# PF3D7_0802100, AP2 domain transcription factor, putative in Plasmodium falciparum

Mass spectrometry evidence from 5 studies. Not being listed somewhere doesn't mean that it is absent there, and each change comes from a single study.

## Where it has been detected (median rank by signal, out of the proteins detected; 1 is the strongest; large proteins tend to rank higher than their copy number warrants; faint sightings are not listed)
* cultured cells (Plasmodium falciparum with Homo sapiens) | no. 1600 of 2500 (1 study)
* gametocytes | no. 2200 of 4300 (1 study)
* cultured cells | no. 2500 of 3900 (2 studies, 2500 to 2600)
* asexual blood stage (Plasmodium falciparum with Homo sapiens) | no. 4000 of 5900 (1 study)

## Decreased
* GD1 knockout vs wild type, day 5 — Plasmodium falciparum gametocytes in cultured human red blood cells — 1.8-fold (n=5)

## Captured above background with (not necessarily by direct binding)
* PHD2-GFP pull-down vs control beads — GFP-trap pull-downs from nuclear extract of mixed-stage asexual Plasmodium falciparum 3D7 parasites — 7.4-fold (n=4)
* PF3D7_0306100-GFP pull-down vs control beads — GFP-trap pull-downs from nuclear extract of mixed-stage asexual Plasmodium falciparum 3D7 parasites — 4.1-fold (n=4)
* PF3D7_1451200-GFP pull-down vs control beads — GFP-trap pull-downs from nuclear extract of mixed-stage asexual Plasmodium falciparum 3D7 parasites — 3.4-fold (n=4)